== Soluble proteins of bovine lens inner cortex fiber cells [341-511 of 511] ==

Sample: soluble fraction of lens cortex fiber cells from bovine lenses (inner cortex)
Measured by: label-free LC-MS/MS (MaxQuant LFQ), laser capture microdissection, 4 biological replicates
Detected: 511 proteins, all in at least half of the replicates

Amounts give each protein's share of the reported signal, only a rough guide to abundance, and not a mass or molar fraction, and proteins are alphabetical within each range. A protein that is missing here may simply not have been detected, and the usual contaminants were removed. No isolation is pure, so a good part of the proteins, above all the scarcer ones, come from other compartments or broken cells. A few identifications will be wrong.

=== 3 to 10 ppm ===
A0A3Q1LFQ2, Uncharacterized protein
ALDH9A1, 4-trimethylaminobutyraldehyde dehydrogenase [Q2KJH9]
AP2S1, AP-2 complex subunit sigma [Q17QC5]
ATP6V1A, V-type proton ATPase catalytic subunit A [P31404]
CDV3, Uncharacterized protein [E1BEM3]
CHMP4B, CHMP4B protein [Q08E32]
CPNE3, CPNE3 protein [A5PJY9]
CRIP2, Cysteine-rich protein 2 [Q0VFX8]
CTNNA1, Catenin alpha-1 [Q3MHM6]
CTTN, Cortactin [Q1RMR3]
DDT, D-dopachrome decarboxylase [A5PK65]
DDX19A, ATP-dependent RNA helicase DDX19A [Q3ZBV2]
DMTN, Dematin [Q08DM1]
DNAJA2, DnaJ homolog subfamily A member 2 [Q2HJ94]
DNPH1, 2-deoxynucleoside 5-phosphate N-hydrolase 1 [E1BM28]
EEF1B, Elongation factor 1-beta [Q5E983]
EIF4H, Eukaryotic translation initiation factor 4H [Q1JPH6]
FLOT1, Flotillin-1 [Q08DN8]
GART, Trifunctional purine biosynthetic protein adenosine-3 [Q59A32]
GLTP, Glycolipid transfer protein [P68265]
GRB2, Growth factor receptor-bound protein 2 [Q3T0F9]
KLC1, Kinesin light chain [A6H7H2]
LCTL, Lactase like [E1B708]
MDH1, Malate dehydrogenase, cytoplasmic [Q3T145]
NPLOC4, NPL4 homolog, ubiquitin recognition factor [F1N7U2]
OLA1, Obg-like ATPase 1 [Q2HJ33]
PCBP2, Poly(rC) binding protein 2 [A0A3Q1LX34]
PFDN1, Prefoldin subunit 1 [Q3SZE2]
PFDN6, Prefoldin subunit 6 [Q17Q89]
PFN2, Profilin-2 [Q09430]
PPME1, Protein phosphatase methylesterase 1 [Q58DN4]
PPP1CB/PPP1CC/PPP1CA, Serine/threonine-protein phosphatase PP1-beta catalytic subunit [Q3SWW9]
PPP2CA/PPP2CB, Serine/threonine-protein phosphatase 2A catalytic subunit alpha isoform [P67774]
PSMC2, 26S proteasome regulatory subunit 7 [Q5E9F9]
PSMD1, 26S proteasome non-ATPase regulatory subunit 1 [A7MBA2]
PSMD13, 26S proteasome non-ATPase regulatory subunit 13 [Q5E964]
PYGB, Glycogen phosphorylase, brain form [Q3B7M9]
RAP1GDS1, Rap1 GTPase-GDP dissociation stimulator 1 [Q04173]
RSU1, Ras suppressor protein 1 [Q5E9C0]
S100A10, Protein S100-A10 [P60902]
SCRN3, Secernin-3 [Q17QS0]
SEC14L2, SEC14-like protein 2 [P58875]
SUMO2/SUMO3, Small ubiquitin-related modifier 2 [P61955]
SYNCRIP, Synaptotagmin binding cytoplasmic RNA interacting protein [F1MCT8]
TDRD7, Tudor domain-containing protein 7 [A6QLE1]
TNPO2, Transportin 2 [F1MBJ7]
USP14, Ubiquitin carboxyl-terminal hydrolase 14 [Q0IIF7]
YKT6, Synaptobrevin homolog YKT6 [Q3T000]

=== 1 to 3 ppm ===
A0A3Q1N173, Uncharacterized protein
AASDHPPT, 4-phosphopantetheinyl transferase [F1MS62]
AHNAK, AHNAK nucleoprotein [A0A3Q1NE82]
ANK3, Ankyrin 3 [E1BNC9]
AP2A2, AP-2 complex subunit alpha-2 [Q0VCK5]
ARPC2, Actin-related protein 2/3 complex subunit 2 [Q3MHR7]
ARPC3, Actin-related protein 2/3 complex subunit 3 [Q3T035]
CACYBP, Calcyclin-binding protein [Q3T168]
CCNG1, Cyclin-G1 [Q5E9I1]
CMBL, Carboxymethylenebutenolidase homolog [A0A3Q1LGS8]
CMPK1, UMP-CMP kinase [Q2KIW9]
COPS3, COP9 signalosome complex subunit 3 [A6H7B5]
COPS4, COP9 signalosome complex subunit 4 [Q3SZA0]
COPS5, COP9 signalosome subunit 5 [F1MBP8]
COPS6, COP9 signalosome complex subunit 6 [A6QQ21]
CUL3, Cullin 3 [E1BIN5]
DCTN1, Dynactin subunit 1 [A0A3Q1M3Y3]
DCTN2, Dynactin subunit 2 [Q3ZCF0]
EIF1AX, Eukaryotic translation initiation factor 4C [Q32LC3]
EIF2S3, Eukaryotic translation initiation factor 2 subunit 3 [Q2KHU8]
EIF3H, Eukaryotic translation initiation factor 3 subunit H [Q56JZ5]
EIF3K, Eukaryotic translation initiation factor 3 subunit K [Q3T0V3]
EIF5, Eukaryotic translation initiation factor 5 [F1N0F7]
ETF1, Eukaryotic peptide chain release factor subunit 1 [Q0VCX5]
FLNB, Filamin B [E1BKX7]
G6PD, Glucose-6-phosphate 1-dehydrogenase [A0A3Q1MM55]
GALK1, Galactokinase [A6H768]
GSPT1, G1 to S phase transition 1 [F6Q087]
GTF2F1, General transcription factor IIF subunit 1 [Q5EA53]
HNRNPK, Heterogeneous nuclear ribonucleoprotein K [Q3T0D0]
HSPH1, Heat shock protein 105 kDa [Q0IIM3]
KPNA6, Importin subunit alpha-7 [Q0V7M0]
LHPP, Phospholysine phosphohistidine inorganic pyrophosphate phosphatase [Q0VD18]
LOC112445131, E3 ubiquitin-protein ligase [A0A3Q1MUP8]
LOC115945178, Histone H4 [P62803]
MGST3, Glutathione S-transferase 3, mitochondrial [Q3T100]
MYH9, Myosin heavy chain 9 [F1MQ37]
NAMPT, Nicotinamide phosphoribosyltransferase [A0A3Q1M241]
NIF3L1, NIF3-like protein 1 [Q05B89]
NMT1, Glycylpeptide N-tetradecanoyltransferase 1 [P31717]
PAIP1, PAIP1 protein [A5PKG2]
PAK2, Non-specific serine/threonine protein kinase [A0A3Q1M0G8]
PDLIM4, PDZ and LIM domain protein 4 [Q3T005]
PGLS, 6-phosphogluconolactonase [Q2TBQ8]
PGM2, Phosphoglucomutase 2 [F6QEU6]
PITHD1, MGC159500 protein [A5PK88]
PPL, Periplakin [F1N2K8]
PPP1R7, Protein phosphatase 1 regulatory subunit 7 [Q3T0W4]
PRELID1, PRELI domain-containing protein 1, mitochondrial [Q32KN9]
PRKAG3, 5'-AMP-activated protein kinase subunit gamma-3 [Q2LL38]
PRKAR1A, cAMP-dependent protein kinase type I-alpha regulatory subunit [P00514]
PSAT1, Phosphoserine aminotransferase [A0A3S5ZPF7]
PSMC1, Proteasome 26S subunit, ATPase 1 [A0A3Q1LUA4]
PSMD12, 26S proteasome non-ATPase regulatory subunit 12 [Q2KJ25]
PSMD14, 26S proteasome regulatory subunit RPN11 [Q17QP9]
PSMD7, 26S proteasome non-ATPase regulatory subunit 7 [Q3ZBD0]
PSMD8, 26S proteasome non-ATPase regulatory subunit 8 [Q3SYT7]
RABGGTA, Geranylgeranyl transferase type-2 subunit alpha [Q5EA80]
RBBP7/RBBP4, Histone-binding protein RBBP7 [Q3SWX8]
RDM1, LRRC37AB_C domain-containing protein [G3MX69]
RHEB, GTP-binding protein Rheb [Q56JV3]
RILPL1, RILP-like protein 1 [Q17QG3]
RPSA, Small ribosomal subunit protein uS2 [P26452]
RTCA, RNA 3'-terminal phosphate cyclase [Q2HJ88]
S100B, Protein S100-B [P02638]
SAR1B/SAR1A, Small COPII coat GTPase SAR1B [Q3T0T7]
SKIC8, Superkiller complex protein 8 [Q32LN7]
SQSTM1, Sequestosome 1 [A0A3Q1LVE4]
STRAP, Serine-threonine kinase receptor-associated protein [Q5E959]
TAGLN2, Transgelin-2 [Q5E9F5]
TBCD, Tubulin-specific chaperone D [Q28205]
TIPRL, TIP41-like protein [A0A3Q1MI24]
TLN1, Talin 1 [A0A3Q1MLQ7]
TWF1, Twinfilin-1 [Q56JV6]
UBE2O, Ubiquitin conjugating enzyme E2 O [F1N3I3]
UBE2V1, Ubiquitin-conjugating enzyme E2 variant 1 [Q3SZ52]
UBR4, Ubiquitin protein ligase E3 component n-recognin 4 [E1BHT5]
UFC1, Ubiquitin-fold modifier-conjugating enzyme 1 [Q5E953]
UFD1, Ubiquitin recognition factor in ER associated degradation 1 [A0A3Q1N3E8]
VAT1L, Vesicle amine transport 1 like [Q29RL6]
XPO1, Exportin 1 [E1BE98]
ZBTB8OS, Protein archease [Q2YDE7]

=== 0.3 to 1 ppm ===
ATP6V1G1/ATP6V1G2, V-type proton ATPase subunit G 1 [P79251] — known location: apical cell membrane
COPS7A, COP9 signalosome subunit 7A [F6QE33]
DCUN1D1, DCN1-like protein [A0A3Q1MTL8]
DDX1, ATP-dependent RNA helicase DDX1 [Q0IIK5] — known location: nucleus and cytoplasm
DMPK, Non-specific serine/threonine protein kinase [E1BAC4]
EIF2B1, Translation initiation factor eIF2B subunit alpha [Q0IIF2] — known location: cytoplasm and cytosol
EIF3A, Eukaryotic translation initiation factor 3 subunit A [E1B7R4]
EIF3E, Eukaryotic translation initiation factor 3 subunit E [Q3T102] — known location: cytoplasm and nucleus
FGF1, Fibroblast growth factor 1 [P03968] — known location: secreted and cytoplasm
GAS7, Growth arrest specific 7 [A0A3Q1M5P1]
GFUS, GDP-4-keto-6-deoxy-D-mannose-3,5-epimerase-4-reductase [A0A3Q1M2A1]
H3-3A/H3-5, Histone H3.3 [Q5E9F8] — known location: nucleus and chromosome
HNRNPF, Heterogeneous nuclear ribonucleoprotein F [Q5E9J1] — known location: nucleus and nucleoplasm
HSBP1, Heat shock factor-binding protein 1 [Q3ZC22] — known location: nucleus
HSPA4, Heat shock 70 kDa protein 4 [E1BBY7]
IDI1, Isopentenyl-diphosphate Delta-isomerase 1 [Q1LZ95] — known location: peroxisome
JUP, Junction plakoglobin [Q8SPJ1] — known location: cell junction and adherens junction
LASP1, LIM and SH3 domain protein 1 [Q3B7M5] — known location: cytoplasm and cell cortex
LSAMP, Uncharacterized protein [A0A3Q1MYV4]
MPV17, Mitochondrial inner membrane protein Mpv17 [Q2KIN6] — known location: mitochondrion
NMD3, 60S ribosomal export protein NMD3 [Q08DS5] — known location: cytoplasm and nucleus
NT5DC2, 5-nucleotidase domain containing 2 [E1BNI8]
PABPC1, Polyadenylate-binding protein 1 [P61286] — known location: cytoplasm and stress granule
PAICS, AIR carboxylase [F1MN04]
PRKACA/PRKACB, cAMP-dependent protein kinase catalytic subunit alpha [P00517] — known location: cytoplasm and cell membrane
PSMC4, 26S proteasome regulatory subunit 6B [Q3T030] — known location: cytoplasm and nucleus
PSMC5, 26S proteasome regulatory subunit 8 [P62194] — known location: cytoplasm and nucleus
PSME4, Proteasome activator complex subunit 4 [F1MKX4] — known location: cytoplasm and cytosol
RAB5A/RAB5C, Ras-related protein Rab-5A [Q0IIG7] — known location: cell membrane and early endosome membrane
REXO2, Oligoribonuclease, mitochondrial [A2VE52] — known location: mitochondrion and cytoplasm
RTCB, RNA-splicing ligase RtcB homolog [Q5E9T9] — known location: nucleus and cytoplasm
RTRAF, RNA transcription, translation and transport factor protein [Q3T0S7]
S100A11, Protein S100 [A0A3Q1MFC3]
SPRYD4, SPRY domain containing 4 [A0A3Q1LQN6]
STK39, Non-specific serine/threonine protein kinase [A0A3Q1N7V3]
TRMT61A, tRNA (adenine(58)-N(1))-methyltransferase catalytic subunit TRMT61A [A6H791] — known location: nucleus

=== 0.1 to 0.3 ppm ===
CDC37, Hsp90 co-chaperone Cdc37 [Q5EAC6]
CUL4A, Cullin 4A [A0A3Q1MNL1]
IPO11, Importin 11 [E1BEW3]
STUB1, STIP1 homology and U-box containing protein 1 [E1B7G3]
VCL, Metavinculin [F1N789]